Bos taurus ASPSCR1 Tether containing UBX domain for GLUT4 [F1MTZ8]

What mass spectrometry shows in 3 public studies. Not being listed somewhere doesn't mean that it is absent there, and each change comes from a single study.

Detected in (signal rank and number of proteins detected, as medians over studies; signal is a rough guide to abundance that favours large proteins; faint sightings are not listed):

- kidney  no. 1700 of 5200 (1 study)
- granulosa cells  no. 2400 of 4100 (1 study)
- myoblasts  no. 3100 of 4800 (1 study)